Title: P01846 – Ig lambda chain C region in Sus scrofa

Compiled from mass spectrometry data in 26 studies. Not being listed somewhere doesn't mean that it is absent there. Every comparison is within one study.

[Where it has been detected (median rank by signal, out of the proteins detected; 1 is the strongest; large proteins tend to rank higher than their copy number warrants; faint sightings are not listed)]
- ileal contents: #1 of 270 (1 study)
- lung: #13 of 6100 (1 study)
- heart left ventricle: #34 of 3500 (1 study)
- blood plasma: #19 of 1000 (1 study)
- blood serum: #19 of 320 (1 study)
- cerebrospinal fluid: #32 of 740 (1 study)
- fermented sausage (Sus scrofa with Lactococcus lactis): #68 of 1900 (1 study)
- feces (microbial community with Sus scrofa domesticus): #20 of 160 (1 study)
- pancreas: #140 of 6500 (2 studies, 89 to 200)
- artery: #82 of 2100 (1 study)
- heart: #100 of 2400 (1 study)
- jejunum (Sus scrofa domesticus with Porcine epidemic diarrhea virus): #99 of 1300 (1 study)
- liver: #130 of 1900 (1 study)
- jejunum: #190 of 1300 (1 study)
- endometrium: #430 of 5100 (1 study)
- granulosa cells: #990 of 3700 (2 studies, 680 to 1300)
- kidney: #1200 of 3300 (1 study)
- cerebral cortex: #2600 of 4600 (1 study)
- anterior pituitary cells: #3300 of 6400 (1 study)
- caudate nucleus: #3500 of 5100 (1 study)

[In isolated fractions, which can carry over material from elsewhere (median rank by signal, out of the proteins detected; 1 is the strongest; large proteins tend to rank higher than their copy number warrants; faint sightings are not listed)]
- blood plasma, depleted of abundant proteins: #16 of 620 (2 studies, 11 to 22)
- artery, decellularized extracellular matrix: #39 of 2400 (1 study)
- wastewater, soluble fraction (Homo sapiens with Sus scrofa with Gallus gallus with Bos taurus with Rattus norvegicus with Mus musculus): #20 of 620 (1 study)
- blood serum, depleted of abundant proteins: #25 of 390 (1 study)
- small intestine, extracellular matrix: #42 of 700 (1 study)
- stomach, extracellular matrix: #39 of 560 (1 study)
- esophagus, decellularized extracellular matrix: #26 of 93 (1 study)
- liver, microsomes: #350 of 1600 (1 study)

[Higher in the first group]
- PEDV infection vs uninfected control [jejunum of 7-day-old piglets]: 1.7x (n=7)
- postnatal day 3 vs adult [liver microsomes of Göttingen minipigs]: 2x (n=4)

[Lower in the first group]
- postnatal day 28 vs adult [liver microsomes of Göttingen minipigs]: 2.4x (n=4)
- gestational day 108 vs adult [liver microsomes of Göttingen minipigs]: 5.4x (n=4)